## Pdf, Peptide deformylase, Rattus norvegicus

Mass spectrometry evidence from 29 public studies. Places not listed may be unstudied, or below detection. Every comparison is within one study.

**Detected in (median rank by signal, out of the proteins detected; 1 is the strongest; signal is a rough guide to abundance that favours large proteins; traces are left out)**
* INS-1 cells: #580 of 5000 (1 study)
* heart: #1300 of 4600 (5 studies, 900 to 1400)
* heart left ventricle: #1300 of 3300 (4 studies, 1100 to 1800)
* left ventricle: #1900 of 5400 (1 study)
* right ventricle: #2100 of 5300 (1 study)
* kidney tubules: #2200 of 5900 (1 study)
* right atrium: #2300 of 5700 (1 study)
* left atrium: #2400 of 5600 (1 study)
* bone marrow mesenchymal stromal cells: #2700 of 7300 (1 study)
* spinal cord: #2600 of 6700 (2 studies, 2100 to 3100)
* atrial cardiomyocytes: #2200 of 4400 (1 study)
* cardiomyocytes: #2600 of 5500 (1 study)
* oligodendrocyte precursor cells: #2200 of 3400 (1 study)
* NR8383 cells: #3100 of 6000 (1 study)
* liver: #2400 of 3500 (3 studies, 1400 to 2800)
* kidney: #4000 of 7300 (3 studies, 3600 to 5300)
* glomerulus: #3800 of 6200 (1 study)
* INS-1E cells: #5300 of 10000 (1 study)
* heart primordium: #4600 of 7200 (1 study)
* primitive heart tube: #4700 of 7100 (1 study)
* hippocampus: #5400 of 8500 (2 studies, 5400 to 5500)

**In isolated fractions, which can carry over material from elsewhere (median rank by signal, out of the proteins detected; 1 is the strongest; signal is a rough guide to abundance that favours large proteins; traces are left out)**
* INS-1E cells, nucleus: #1400 of 9300 (1 study)

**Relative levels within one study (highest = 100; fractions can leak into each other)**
* fractions of INS-1E cells: nucleus 100, whole 9, membranes 6

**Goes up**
* high-dose disulfiram vs control diet — liver of adult male Sprague-Dawley rats fed a standard diet — 1.6× (n=8)

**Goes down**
* Tbx18 transduction vs GFP transduction — neonatal rat ventricular myocytes in culture — 1.3× (n=5)

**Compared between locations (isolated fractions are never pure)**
* membrane fraction vs total lysate — Rattus norvegicus INS-1E cells — 1.7× lower (n=3)
* nucleus vs total lysate — Rattus norvegicus INS-1E cells — 11× higher (n=3)
* tubules vs glomeruli, after ex vivo perifusion — Rattus norvegicus — 3.8× higher (n=3)